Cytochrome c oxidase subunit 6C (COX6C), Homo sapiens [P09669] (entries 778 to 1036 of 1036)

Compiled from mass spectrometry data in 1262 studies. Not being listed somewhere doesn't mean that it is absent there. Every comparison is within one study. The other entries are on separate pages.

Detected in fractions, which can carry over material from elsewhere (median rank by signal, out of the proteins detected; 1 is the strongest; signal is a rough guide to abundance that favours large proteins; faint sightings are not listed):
Kelly cells, plasma membrane: #680 of 3400 (1 study)
foreskin fibroblasts, nucleus: #800 of 4500 (1 study)
BLaER1 cells, chromatin: #830 of 4800 (1 study)
middle frontal gyrus, membranes: #500 of 1700 (1 study)
IMR-90 cells, insoluble fraction: #1000 of 7300 (1 study)
SHEP21N cells, membranes: #690 of 3200 (1 study)
SH-SY5Y cells, extracellular neuromelanin-like granules: #540 of 1900 (1 study)
RS4;11 cells, cell surface: #660 of 2600 (1 study)
HEK293 cells, soluble fraction: #860 of 4300 (1 study)
HAP1 cells, mitochondria: #690 of 2700 (1 study)
kidney organoids, extracellular matrix: #800 of 3500 (1 study)
spinal cord, synaptoneurosomes: #1000 of 5500 (1 study)
U2OS cells, chromatin: #920 of 4400 (2 studies, 320 to 1500)
brain, sarkosyl-insoluble fraction: #700 of 2500 (1 study)
SEM cells, cell surface: #680 of 2400 (1 study)
pancreatic cancer cell lines, nucleus: #750 of 2800 (1 study)
TOM-1 cells, cell surface: #680 of 2300 (1 study)
fetal cortex cerebroids, soluble ECM fraction: #750 of 2800 (1 study)
NCI-H358 cells in decellularized lung scaffold, extracellular matrix extract (Homo sapiens with Rattus norvegicus): #770 of 3000 (1 study)
KE-37 cells, centrosomes: #810 of 3000 (1 study)
MDA-MB-231 cells, nucleus: #1100 of 4600 (1 study)
16HBE14o- cells, microvesicles (Homo sapiens with Mycobacteroides abscessus): #1100 of 4500 (1 study)
HCT116 cells, nucleus: #950 of 3500 (1 study)
HCT116 cells, membranes: #990 of 3800 (1 study)
neuroblastoma xenograft, plasma membrane: #1100 of 4300 (1 study)
rhabdomyosarcoma cells, membranes: #1100 of 4500 (1 study)
SH-SY5Y cells, plasma membrane: #1100 of 4600 (1 study)
SK-N-AS cells, plasma membrane: #1200 of 4400 (1 study)
pancreatic cancer cell lines, cell surface: #1000 of 3600 (1 study)
IMR-90 cells, soluble fraction: #1500 of 7100 (1 study)
metastatic melanoma tissue, extracellular vesicles: #1400 of 6000 (1 study)
retina, lysis buffer extract: #1200 of 4400 (1 study)
HEK293F cells, nucleus: #1400 of 5100 (1 study)
A549 cells, late endosomes (Homo sapiens with Influenza A virus): #1800 of 7200 (1 study)
A549 cells, early endosomes (Homo sapiens with Influenza A virus): #2100 of 7400 (1 study)

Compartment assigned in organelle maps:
mitochondrion: U2OS cells, NCI-H1568 cells, NCI-H1975 cells, NCI-H2009 cells, NCI-H727 cells, Flp-In 293 cells, MRC-5 cells, fibroblasts, HFFF2 cells, HEK293 cells, THP-1 cells, iNeurons, iPSC-CMs, CFBE41o- cells

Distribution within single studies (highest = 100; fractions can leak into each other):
MCF7 cells 100, HCC1419 cells 75, T47D cells 67, CAL-51 cells 53, down to MDA-MB-157 cells 36
induced pluripotent stem cells 100, cortical neurons 33, neural progenitor cells 25
hepatocytes 100, Kupffer cells 56, liver sinusoidal endothelial cells 14, hepatic stellate cells 11
foreskin fibroblasts 100, embryoid bodies 92, induced pluripotent stem cells 48
RKO cells 100, HT-29 cells 82, induced pluripotent stem cells 50
SD-1 cells 100, MOLM-13 cells 82, SET-2 cells 68, HL-60 cells 63, down to Mono-Mac-6 cells 19
KYSE-270 cells 100, TT cells 79, SU.86.86 cells 73, COR-L24 cells 17
foreskin fibroblasts 100, embryonic stem cells 41, 2102Ep cells 37
HepG2 cells 100, PLC/PRF/5 cells 98, SNU-182 cells 82, HuH-6 cells 79, down to HLF cells 36
MCF7 cells 100, BLM cells 69, NCI-H2030 cells 68, SK-MEL-2 cells 63, down to SK-MEL-147 cells 42
HPAC cells 100, PANC-1 cells 100, SW1990 cells 73, MIA PaCa-2 cells 37, down to Panc 10.05 cells 18
HepG2 cells 100, PLC/PRF/5 cells 98, SNU-182 cells 82, Huh-6 cells 79, down to PH5CM-LTb1 cells 24
NBL-S cells 100, SH-SY5Y cells 89, NLF cells 23
astrocytes membranes 100, GIN28 cells membranes 74, GIN31 cells membranes 51, GIN8 cells membranes 47
fractions of neural stem cells: whole 100, cytosol 78, nucleus 49
MCF10A cells 100, BT-549 cells 78, MDA-MB-231 cells 47
fractions of HEK293T cells: whole 100, REEP5-positive ER membrane vesicles 78, microsomes 44
fractions of HEK293T cells: whole 100, SEC61b-positive ER membrane vesicles 71, microsomes 41
fractions of MDA-MB-231 cells: motile vesicles 100, blebbisomes 91, large extracellular vesicles 46, small extracellular vesicles 1

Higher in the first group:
6 Gy irradiation (48 h) vs untreated, in PBRM1 knockout cells, in human 1BR3-hTERT immortalized fibroblasts: 1.6-fold (n=2)
CR-1-31-B (10 nM, 36 h) vs DMSO, in human A375 melanoma cells: 2.8-fold (n=4)
dexamethasone (1 µM, 48 h) vs untreated, in human A549 lung adenocarcinoma cells: 1.5-fold (n=4)
osteogenic induction for 14 days vs growth medium (day 0), mock control cells, in human ASC/TERT1 adipose-derived mesenchymal stem cells carrying an empty vector: 2.4-fold (n=3)
6 h after induction vs uninduced, both DMSO vehicle, in chromatin fraction of human BLaER1 cells: 2.4-fold (n=3)
24 h after induction vs uninduced, both DMSO vehicle, in chromatin fraction of human BLaER1 cells: 2-fold (n=3)
adipogenic differentiation (14 days) vs undifferentiated, in human bone marrow-derived mesenchymal stromal cells expanded in culture: 2.6-fold (n=5)
SARS-CoV infection vs mock, both vehicle-treated, in primary normal human bronchial epithelial cells (NHBE) grown in culture: 1.7-fold (n=6)
cortical organoids (BrainPhys medium) vs undifferentiated iPSCs, in 10-week cortical organoids differentiated from human induced pluripotent stem cells vs human induced pluripotent stem cells (UCLiOO017-A-1 line): 2-fold (n=3)
conversion into adipocyte-like cells vs non-converted fibroblasts, in normal human dermal fibroblasts cultured in vitro: 2-fold (n=6)
14 days of differentiation (PBS) vs undifferentiated, in human neural stem cells differentiated in culture for 14 days vs human neural stem cells in culture: 1.9-fold (n=3)
rosiglitazone vs solvent control, in adipocytes differentiated in culture from stromal vascular fraction cells of human subcutaneous adipose tissue: 3.6-fold (n=7)
embryoid bodies vs iPSCs, in embryoid bodies differentiated from human hi12 iPSCs vs human hi12 induced pluripotent stem cells: 1.9-fold (n=3)
embryoid body differentiation vs undifferentiated stem cells, in embryoid bodies differentiated from human HS980 embryonic stem cells vs human HS980 embryonic stem cells: 1.4-fold (n=3)
YRDC knockdown vs control knockdown, both in high threonine medium, in human GSC456 glioblastoma stem cells: 1.9-fold (n=4)
hydrocortisone (2.75 µM, 48 h) vs vehicle, in human H1944 lung adenocarcinoma cells grown after hormone deprivation: 1.5-fold (n=3)
alternative oxidase expression vs none, in COX6B1 knockout cells, in human HEK293 cells: 6.9-fold (n=3, technical repeats)
AOX expression in COX6B1 knockout vs COX6B1 knockout, in human HEK293 cells: 3.3-fold (n=3)
CerS6-Flag transfection vs empty vector, in human HEK293T cells: 1.6-fold (n=4)
NDUFAF4 knockout vs wild type, in human HEK293T cells: 1.7-fold (n=3)
TIMMDC1 knockout vs wild type, in human HEK293T cells: 1.6-fold (n=3)
cysteine-free medium vs complete medium (24 h), in human HEK293T cells: 1.7-fold (n=4)
MLN4924 vs DMSO in complete medium, in human HEK293T cells: 1.9-fold (n=4)
MG132 vs DMSO in cysteine-free medium, in human HEK293T cells: 2.6-fold (n=4)
MLN4924 vs DMSO in cysteine-free medium, in human HEK293T cells: 2.3-fold (n=4)
PNPLA3-I148M vs wild-type PNPLA3, in human Hep3B hepatoma cells with endogenous PNPLA3 (HiBiT-tagged): 1.3-fold (n=8)
10 µM tebufenpyrad vs DMSO control, 24 h, in differentiated human HepaRG liver cells: 1.7-fold (n=3)
RSL3 vs vehicle (DMSO), in human HT-1080 fibrosarcoma cells: 1.5-fold (n=3)
25 µM mitragynine (24 h) vs DMSO vehicle, in human HT-29 colorectal adenocarcinoma cells: 1.8-fold (n=5)
50 µM mitragynine (24 h) vs DMSO vehicle, in human HT-29 colorectal adenocarcinoma cells: 1.9-fold (n=5)
replicative senescent vs proliferative, in NP-40-insoluble fraction of human IMR90 lung fibroblasts: 2.1-fold (n=4)
replicative senescent vs proliferative, both ATP-supplemented, in NP-40-insoluble fraction of human IMR90 lung fibroblasts: 2.9-fold (n=4)
day 6 vs day 0 of neuronal differentiation, in H9 human embryonic stem cells differentiating into induced neurons by NGN2 induction: 1.4-fold (n=2)
day 8 vs day 0 of neuronal differentiation, in H9 human embryonic stem cells differentiating into induced neurons by NGN2 induction: 1.7-fold (n=2)
day 10 vs day 0 of neuronal differentiation, in H9 human embryonic stem cells differentiating into induced neurons by NGN2 induction: 1.8-fold (n=2)
day 12 vs day 0 of neuronal differentiation, in H9 human embryonic stem cells differentiating into induced neurons by NGN2 induction: 1.9-fold (n=2)
day 40 neurons vs undifferentiated iPSCs, in human iPSC-derived NGN2-induced glial-free excitatory neurons (igNeurons) differentiated from iPSCs: 1.7-fold (n=3)
day 7 of neuronal induction vs undifferentiated iPSCs, in human iPSC-derived cells carrying doxycycline-inducible NGN2, cultured feeder-free: 1.8-fold (n=3)
day 14 of neuronal induction vs undifferentiated iPSCs, in human iPSC-derived cells carrying doxycycline-inducible NGN2, cultured feeder-free: 1.8-fold (n=3)
aneurysm tissue without thrombus vs control aorta, in infrarenal abdominal aorta tissue from human adults: 2.3-fold (n=5)
day 60 vs day 5 of maturation, wild type, in human iPSC-derived cardiomyocytes: quantified only in WT day 60 flat (n=3)
day 3 of neuronal differentiation vs undifferentiated iPSCs, in human KOLF2.1J iPSCs differentiated into neurons in culture: 2.4-fold (n=5)
day 7 of neuronal differentiation vs undifferentiated iPSCs, in human KOLF2.1J iPSCs differentiated into neurons in culture: 4.3-fold (n=5)
day 10 of neuronal differentiation vs undifferentiated iPSCs, in human KOLF2.1J iPSCs differentiated into neurons in culture: 4.6-fold (n=5)
day 14 of neuronal differentiation vs undifferentiated iPSCs, in human KOLF2.1J iPSCs differentiated into neurons in culture: 4.1-fold (n=5); this study has 2 more such comparisons
day 5 vs day 0 of doxycycline-induced NGN3 differentiation, in human NGN3-inducible iPSC-derived neurons (NGN3m line) differentiated in culture: 2.4-fold (n=3)
day 5 vs day 3 of doxycycline-induced NGN3 differentiation, in human NGN3-inducible iPSC-derived neurons (NGN3m line) differentiated in culture: 1.7-fold (n=3)
day 7 of differentiation vs day 0 iPSCs, in human Ff-I01 iPSCs differentiated into hepatocyte-like cells in 2D culture: 2.1-fold (n=3)
day 13 of differentiation vs day 0 iPSCs, in human Ff-I01 iPSCs differentiated into hepatocyte-like cells in 2D culture: 2.2-fold (n=3)
day 17 of differentiation vs day 0 iPSCs, in human Ff-I01 iPSCs differentiated into hepatocyte-like cells in 2D culture: 3.5-fold (n=2)
day 21 of differentiation vs day 0 iPSCs, in human Ff-I01 iPSCs differentiated into hepatocyte-like cells in 2D culture: 2.6-fold (n=3)
basal-out suspension culture vs Matrigel culture, both in differentiation medium for 6 days, in human jejunal enteroids derived from adult stem cells: 2.7-fold (n=4)
apical-out suspension culture vs Matrigel culture, both in differentiation medium for 6 days, in human jejunal enteroids derived from adult stem cells: 3.3-fold (n=4)
aortic valve stenosis vs mitral valve regurgitation, in left ventricular myocardial tissue of human adults: 1.5-fold (n=17)
palbociclib (7 days) vs DMSO, in serum-containing medium, in human MDA-MB-231 breast cancer cells: 1.4-fold (n=2)
palbociclib (7 days) vs DMSO, serum-free medium for the last 24 h, in human MDA-MB-231 breast cancer cells: 1.4-fold (n=3)
formalin-fixed paraffin-embedded vs fresh frozen preservation, in WHO grade I meningioma tumour tissue from patients: 3.6-fold (n=8)
JPH203 vs untreated, in human MIA PaCa-2 pancreatic cancer cells: 1.3-fold (n=3)
hydroxychloroquine vs water control, in human MIA PaCa-2 pancreatic cancer cells: quantified only in HCQ (n=3)
wild-type COX4I1 cDNA vs empty vector, in mitochondria isolated from COX4I1-knockout human MOLM-13 leukemia cells: 4-fold (n=3)
100 nM crenolanib vs DMSO control, in human MOLM-14 acute myeloid leukemia cells: 1.3-fold (n=3)
CAF-induced MDSC vs immature dendritic cells, in monocyte-derived myeloid cells from healthy human blood donors: 1.9-fold (n=3)
RMC-7977 (168 h) vs DMSO, in human PANC-1 pancreatic cancer cells: 1.7-fold (n=3)
pancreatoblastoma vs normal, in formalin-fixed paraffin-embedded pancreas tissue from people: 1.7-fold (n=9)
retinoic acid in 10% FBS for 6 days vs undifferentiated, in human SH-SY5Y neuroblastoma cells: 2.6-fold (n=3)
retinoic acid then retinoic acid plus TPA in 10% FBS for 6 days vs undifferentiated, in human SH-SY5Y neuroblastoma cells: 1.9-fold (n=3)
long-term endurance training vs untrained, in men, in vastus lateralis skeletal muscle of adult men: 1.5-fold (n=9)
long-term endurance training vs untrained, in women, in vastus lateralis skeletal muscle of adult women: 1.5-fold (n=8)
FB23-2 (8 µM, 24 h) vs DMSO, in patient-derived SU-DIPGXIII diffuse midline glioma cells: 2-fold (n=3)
SW620 vs SW480 cells, in human SW620 colorectal adenocarcinoma cells vs human SW480 colorectal adenocarcinoma cells: 1.4-fold (n=3)
Semliki Forest virus infection vs mock, in human THP-1 cells: 2.9-fold (n=4)
PMA-differentiated M0 macrophages vs undifferentiated THP-1 monocytes, in PMA-differentiated human THP-1 macrophages vs human THP-1 cells: 1.9-fold (n=3)
DON vs untreated, in human U937 promonocytic cells: 1.3-fold (n=3)
DON plus prostratin vs untreated, in human U937 promonocytic cells: 1.4-fold (n=3)

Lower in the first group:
bleomycin (60 ug/mL, 72 h) vs DMSO control, in human A549 lung adenocarcinoma cells: 2-fold (n=5)
doxycycline-induced EWSR1-FLI1 knockdown vs untreated, in human A673 Ewing sarcoma cells with doxycycline-inducible EWSR1-FLI1 shRNA: 1.6-fold (n=3)
TGS1 knockdown vs control shRNA, in human acute myeloid leukaemia cells: 1.8-fold (n=3)
LPS (24 h) vs untreated, in differentiated polarized monolayers of human ARPE-19 cells: 1.3-fold (n=3)
Crohn's disease affected area vs control, in ascending colon biopsies from pediatric patients: 1.9-fold (n=32)
ulcerative colitis affected area vs control, in ascending colon biopsies from pediatric patients: 1.8-fold (n=30)
EBV infection (2 days) vs uninfected, in primary B cells isolated from human peripheral blood and cultured: 1.5-fold (n=3)
EBV infection (4 days) vs uninfected, in primary B cells isolated from human peripheral blood and cultured: 1.5-fold (n=3)
EBV infection (7 days) vs uninfected, in primary B cells isolated from human peripheral blood and cultured: 1.4-fold (n=3)
EBV infection (14 days) vs uninfected, in primary B cells isolated from human peripheral blood and cultured: 1.4-fold (n=3)
EBV infection (28 days) vs uninfected, in primary B cells isolated from human peripheral blood and cultured: 1.5-fold (n=3)
7 days storage vs immediate processing, citrate tube, in large extracellular vesicles isolated from blood plasma of healthy adults: 4.4-fold (n=3)
anoxia vs 20% oxygen, in cultured human bone marrow mesenchymal stem cells: 3-fold (n=3)
TNFa-mix vs untreated, in human Caco-2 cells: 1.6-fold (n=6)
IMT1 (48 h) vs untreated, in cultured human cancer cells: 2-fold (n=5)
IMT1 (96 h) vs untreated, in cultured human cancer cells: 2.8-fold (n=5)
hESC-macrophage engraftment vs no macrophages, day 3, in engineered cardiac microtissues from human embryonic stem cell-derived cardiomyocytes and fibroblasts: 1.8-fold (n=7)
day 25 vs day 0 of differentiation, in human cerebral organoids derived from stem cells: 1.6-fold (n=4)
day 43 vs day 0 of differentiation, in human cerebral organoids derived from stem cells: 2-fold (n=4)
day 70 vs day 0 of differentiation, in human cerebral organoids derived from stem cells: 2.2-fold (n=4)
day 120 vs day 0 of differentiation, in human cerebral organoids derived from stem cells: 2.7-fold (n=4)
96 h after BCR stimulation vs before stimulation, in primary chronic lymphocytic leukemia B cells from peripheral blood of patients, cultured ex vivo: 1.7-fold (n=6)
primary colorectal cancer tumour vs normal colon tissue, in formalin-fixed paraffin-embedded tissue from colorectal cancer patients: 1.7-fold (n=16)
colorectal cancer tumor vs adjacent normal tissue, in colon tissue from colorectal cancer patients: 1.8-fold (n=45)
cysteine vs untreated, in human cultured cells: 1.9-fold (n=3)
invasive carcinoma vs FOXJ1-negative epithelium, in laser-microdissected epithelial cells from human fallopian tube lesions and high-grade serous carcinoma: 1.5-fold (n=6)
USP18 knockout vs wild type, both treated with IFN, in human HAP1 cells: 2.6-fold (n=3)
MRPS27 knockout vs wild type, in human HEK293 cells: quantified only in wild-type (n=4)
MRPS31 knockout vs wild type, in human HEK293 cells: quantified only in wild-type (n=4)
GTPBP8 knockout vs wild type, in mitochondria isolated from human HEK293 cells: 4.6-fold (n=3)
MFN2 knockout vs wild type, in human HEK293 cells: 1.6-fold (n=5)
COX6B1 knockout vs wild type, in human HEK293 cells: 11-fold (n=3)
ATP5F1B knockout vs wild type, in human HEK293 cells: 6-fold (n=3)
SDHA knockout vs control, in human HEK293 cells: 3.4-fold (n=3)
chronic heat stress 39 °C for 4 days vs 37 °C, Hsp90α knockout, in human HEK293T cells: 1.7-fold (n=3)
HNF4A DNA-binding domain deletion vs wild type, at day 9, in hepatic progenitor cells (day 9 of differentiation) derived from human embryonic stem cells: 1.6-fold (n=4)
HNF4A DNA-binding domain deletion vs wild type, at day 16, in immature hepatocytes (day 16 of differentiation) derived from human embryonic stem cells: 1.7-fold (n=4)
PRMT6 knockout vs none, both in JMJD5 knockout cells, in human HepG2 cells: 2.1-fold (n=3)
elesclomol with CuCl2 vs vehicle (DMSO), in human HT-1080 fibrosarcoma cells: 1.4-fold (n=3)
serum starvation (0.01% FBS, 1 day) vs complete medium, in proliferative early-passage human IMR90 lung fibroblasts: 2.1-fold (n=3)
induced hepatocytes vs iPSCs, both control, in induced hepatocytes differentiated from human iPSCs in culture vs human induced pluripotent stem cells: 1.5-fold (n=5)
day 15 vs day 9 of differentiation, in human iPSC-derived NGN2-induced glial-free excitatory neurons (igNeurons) differentiated from iPSCs: 1.6-fold (n=3)
iPSC 201B7 vs parental dermal fibroblasts, in human induced pluripotent stem cells 201B7 vs human dermal fibroblasts HDF1388 in culture: 2.8-fold (n=3)
passage 0 vs day 17 of differentiation, in human induced pluripotent stem cells differentiated into keratinocytes in culture: 1.9-fold (n=5)
pitavastatin plus GGPP vs pitavastatin alone, in BRAF-inhibitor resistant cells, in human K029A melanoma cells: 1.4-fold (n=3)
PUM2 siRNA vs non-targeting siRNA, in human KGN granulosa tumor cells: 1.6-fold (n=3)
chromophobe renal cell carcinoma tumour vs adjacent healthy kidney tissue, in adjacent non-tumour kidney tissue from patients with chromophobe renal cell carcinoma: 1.9-fold (n=10)
day 34 vs day 22 of differentiation, in kidney organoids differentiated from human induced pluripotent stem cells: 1.6-fold (n=3)
differentiation day 4 (96 h) vs proliferating myoblasts (day -1), in immortalized human KM155C25 skeletal muscle satellite cells: 1.3-fold (n=3)
hepatocellular carcinoma tumor vs adjacent non-tumor tissue, in liver tissue from patients with hepatocellular carcinoma: 2.1-fold (n=124)
lymphocyte-rich hepatocellular carcinoma vs adjacent normal tissue, in formalin-fixed paraffin-embedded liver tissue from patients with hepatocellular carcinoma: 1.6-fold (n=13)
CL1-5 cell line vs CL1-0 cell line, in membrane proteins from human lung adenocarcinoma cell lines: 4.3-fold (n=3)
M1 macrophages vs monocytes, in monocyte-derived myeloid cells from healthy human blood donors vs monocytes from healthy human blood donors: 4.1-fold (n=3)
TGF-β1 (10 days) vs untreated, in human MCF10A cells: 1.4-fold (n=2)
TR-57 (150 nM, 48 h) vs DMSO vehicle, in human MDA-MB-231 triple-negative breast cancer cells: 3.3-fold (n=11)
MDA-MB-231 triple-negative breast cancer cells vs non-tumorigenic MCF-10A cells, in human MDA-MB-231 breast cancer cells vs human MCF-10A breast epithelial cells: 2.1-fold (n=9)
doxycycline-induced EWSR1-FLI1 knockdown vs untreated, in human MHH-ES-1 Ewing sarcoma cells with doxycycline-inducible EWSR1-FLI1 shRNA: 1.8-fold (n=3)
COX4I1 sgRNA vs control sgRNA, in mitochondria isolated from human MOLM-13 Cas9-expressing leukemia cells: 4.6-fold (n=3)
differentiation time point 10 vs time point 1, in human iPSC-derived patterned motor neurons: 3.6-fold (n=2)
neural progenitor cells vs pluripotent stem cells, in neural progenitor cells differentiated from human induced pluripotent stem cells vs human induced pluripotent stem cells: 3.9-fold (n=6)
sotorasib (3 days) vs DMSO, in human pancreatic ductal adenocarcinoma cells: 1.5-fold (n=3)
JWJ-01-306 (3 days) vs DMSO, in human pancreatic ductal adenocarcinoma cells: 2.3-fold (n=3)
sotorasib plus JWJ-01-306 vs sotorasib alone (3 days), in human pancreatic ductal adenocarcinoma cells: 1.6-fold (n=3)
sotorasib (5 days) vs DMSO, in human pancreatic ductal adenocarcinoma cells: 1.7-fold (n=3)
PC3 prostate cancer cells vs benign RWPE-1 cells, both in MEM, in human PC3 prostate cancer cells vs human RWPE-1 benign prostate epithelial cells: 1.7-fold (n=3)
fragile X syndrome vs control, in neurons differentiated from human pluripotent stem cells: quantified only in Control (n=4)
STAU1 knockdown vs control, in human RD embryonal rhabdomyosarcoma cells: 1.7-fold (n=3)
doxycycline-induced EWSR1-FLI1 knockdown vs untreated, in human RD-ES Ewing sarcoma cells with doxycycline-inducible EWSR1-FLI1 shRNA: 1.7-fold (n=3)
day 18 vs day 0 of neuronal induction, 3D culture, in human ReNcell neural stem cells differentiated into neurons: 1.7-fold (n=2)
MZ1-resistant vs parental, in human SUM159 breast cancer cells: 1.5-fold (n=4)
chronic vs acute stimulation at day 6, in in vitro stimulated primary human T cells: 1.9-fold (n=3)
chronic vs acute stimulation at day 8, in in vitro stimulated primary human T cells: 1.8-fold (n=3)
20 nm ammonium gold nanoparticles (15 µg/mL, 24 h) vs untreated, in undifferentiated human THP-1 monocytic cells: 1.7-fold (n=3)
OPE mixture 1:20,000 vs vehicle, in human THP-1 macrophages: 1.9-fold (n=3)
temozolomide for 21 days vs untreated, in human U251 glioblastoma cells under continuous temozolomide treatment: 2-fold (n=5)
etoposide-resistant WERI-ETOR vs parental WERI-RB1, in human WERI-RB1 retinoblastoma cells: 1.6-fold (n=5)

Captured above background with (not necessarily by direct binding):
calnexin-HA pull-down vs untagged-cell pull-down, mock-infected, in anti-HA pull-downs of ER-enriched post-mitochondrial fractions from human A549 cells: 2.2-fold (n=6)
COX4-Flag pull-down vs COA7 knockout control, in anti-FLAG pull-downs from human cultured cells: quantified only in COX4-Flag bait (n=3)
TMEM126A-Flag pull-down vs wild-type control, digitonin, in anti-FLAG pull-downs from human cultured cells: 8.1-fold (n=3)
NDUFA9 pull-down vs mitochondrial-targeted control, empty vector, DMSO, in streptavidin pull-downs of mitochondrial fractions from human cultured cells expressing TurboID (BF) fusions: 3.4-fold (n=3)
ATP5A pull-down vs mitochondrial-targeted control, empty vector, DMSO, in streptavidin pull-downs of mitochondrial fractions from human cultured cells expressing TurboID (BF) fusions: 3-fold (n=3)
IQGAP3 promoter region 1 DNA pull-down vs control pull-down, in biotinylated DNA pull-downs from nuclear extracts of human glioblastoma stem cells: 8.4-fold (n=2)
IQGAP3 promoter region 2 DNA pull-down vs control pull-down, in biotinylated DNA pull-downs from nuclear extracts of human glioblastoma stem cells: 11-fold (n=2)
anti-p62 IP vs IgG IP, EGFP-overexpressing cells, DMSO, in immunoprecipitates from human HCT116 colon carcinoma cells: quantified only in EGFP DMSO p62 IP (n=4)
anti-p62 IP vs IgG IP, p62-EGFP-overexpressing cells, DMSO, in immunoprecipitates from human HCT116 colon carcinoma cells: quantified only in p62 OE DMSO p62 IP (n=4)
RPN1-biotin pull-down vs untagged wild-type control, not cross-linked, in streptavidin pull-downs from human HCT116 cells: 4.9-fold (n=2)
GFP-METTL9 pull-down vs GFP alone, in GFP-Trap pull-downs from human HEK-293 T-REx Flp-In cells: quantified only in GFP-METTL9 (n=3)
AGT-Mi-expressing cells vs untransfected cells, anti-AGT pull-down, in anti-AGT immunoprecipitates from human HEK293 cells: 2.7-fold (n=3)
FLAG-SFXN4 pull-down vs control pull-down, in anti-FLAG pull-downs from human HEK293 cells: 9.3-fold (n=3)
BioID2-RPA1 pull-down vs parental cells without bait, untreated, in streptavidin pull-downs of biotinylated proteins from human HEK293 Flp-In T-REx cells: quantified only in RPA1 untreated (n=3)
BioID2-RPA3 pull-down vs parental cells without bait, untreated, in streptavidin pull-downs of biotinylated proteins from human HEK293 Flp-In T-REx cells: quantified only in RPA3 untreated (n=3)
FLAG-TOM20 pull-down vs control pull-down, in anti-FLAG pull-downs of mitochondria from human HEK293 Flp-In T-REx cells: 2.4-fold (n=4)
anti-TOMM20 antibody vs control IgG, in antibody-guided proximity-labeling pull-downs from human HEK293T cells: 10-fold (n=3)
Af1521 beads vs empty beads, with wild-type PARP14 expressed, in Af1521 macrodomain pull-downs from human HEK293T cells expressing YFP-PARP14 vs empty control-bead pull-downs from human HEK293T cells expressing YFP-PARP14: 2.2-fold (n=5, technical repeats)
Af1521 beads vs empty beads, with macrodomain 1 mutant PARP14 expressed, in Af1521 macrodomain pull-downs from human HEK293T cells expressing YFP-PARP14 vs empty control-bead pull-downs from human HEK293T cells expressing YFP-PARP14: 2.2-fold (n=5, technical repeats)
ARNTL pull-down vs IgG, cells in FBS, in RIME pull-downs from human LNCaP prostate cancer cells: quantified only in ARNTL FBS (n=4)
anti-TBC1D4 pull-down (basal) vs control IgG, in anti-TBC1D4 immunoprecipitates from human skeletal muscle: 2-fold (n=4)
APEX2-ULK1-K46I vs APEX2 alone, both tethered to mitochondria, in APEX2 proximity-labelling streptavidin pull-downs from human U2OS Flp-In T-REx cells expressing mitochondria-anchored FRB-FIS1: 3.8-fold (n=3)

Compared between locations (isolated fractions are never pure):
embryonal carcinoma cells vs foreskin fibroblasts, in Homo sapiens: 2.2-fold lower (n=3)
primary adipocytes vs stromal vascular fraction, in Homo sapiens: 1.7-fold higher (n=7)
density fraction 4 (endo-lysosomal-enriched EVs) vs fraction 1 (plasma membrane-enriched EVs), in extracellular vesicles isolated by density gradient from postmortem brain tissue of individuals with Alzheimer's disease: 2.6-fold higher (n=8)
density fraction 7 (mitochondria-enriched EVs) vs fraction 4 (endo-lysosomal-enriched EVs), in extracellular vesicles isolated by density gradient from postmortem brain tissue of individuals with Alzheimer's disease: 9-fold higher (n=8)
density fraction 8 vs fraction 1, in extracellular vesicles isolated by density gradient from postmortem brain tissue of individuals with Alzheimer's disease: 44-fold higher (n=5)
membrane/organelle fraction vs cytosol, resting cells, in Homo sapiens CD4+ T cells: 3.7-fold higher (n=3)
embryonic stem cells vs foreskin fibroblasts, in Homo sapiens: 2.4-fold lower (n=3)
fibroblasts vs iPSCs, in Homo sapiens: 2.1-fold higher (n=3)
foreskin fibroblasts vs HS980 embryonic stem cells, in Homo sapiens: 1.6-fold higher (n=3)
HBMEC/ciB vs hCMEC/D3 plasma membrane, in Homo sapiens plasma membrane: 1.6-fold lower (n=3)
HCT116 vs HCT15 cells, both with BSA vehicle, in Homo sapiens: 1.6-fold higher (n=6)
nuclear fraction vs cytoplasmic fraction, in Homo sapiens HEK293F cells: 7.4-fold higher (n=4)
microsomes vs cell lysate, in human HEK293T cells expressing cleavable epitope-tagged REEP5: 2.3-fold lower (n=3)
microsomes vs cell lysate, in human HEK293T cells expressing cleavable epitope-tagged SEC61b: 2.6-fold lower (n=3)
hepatic stellate cells vs hepatocytes, in Homo sapiens: 8.5-fold lower (n=3)
HepG2 cells vs PH5CH hepatocytes, in Homo sapiens: 1.6-fold higher (n=3)
HT-29 cells vs iPSCs, in Homo sapiens: 1.6-fold higher (n=3)
KURAMOCHI vs OVSAHO cells, in Homo sapiens: 1.7-fold higher (n=6)
KURAMOCHI vs NIHOVCAR3 cells, in Homo sapiens: 2-fold higher (n=6)
KURAMOCHI vs CAOV3 cells, in Homo sapiens: 3.4-fold higher (n=6)
liver sinusoidal endothelial cells vs hepatocytes, in Homo sapiens: 7.1-fold lower (n=3)
MoVes vs small EVs, in extracellular vesicles from human MDA-MB-231 breast cancer cells: 220-fold higher (n=3)
nucleus vs whole cell input, in human neural stem cells: 2.1-fold lower (n=4)
nucleus vs cytosol, in human neural stem cells: 1.6-fold lower (n=4)
hSYN1::dTomato+ neurons vs SOX2::EGFP+ progenitors at day 40, in Homo sapiens: 2-fold higher (n=3)
stroma vs tumor epithelium, in Homo sapiens: 3.6-fold higher (n=15)
PC3 vs 22RV1 cells, both vehicle controls in full medium, in Homo sapiens: 2.2-fold lower (n=2)
RKO cells vs iPSCs, in Homo sapiens: 2-fold higher (n=3)
type II vs type I fibers, before training, in Homo sapiens skeletal muscle: 1.6-fold lower (n=12)
subacromial bursa vs supraspinatus tendon, in Homo sapiens: 2.5-fold higher (n=7)
type 2 vs type 1 fibres, before training, in Homo sapiens: 1.6-fold lower (n=5)
white matter vs cortex in control brain, in laser-microdissected formalin-fixed post-mortem human brain tissue: 2.3-fold lower (n=3)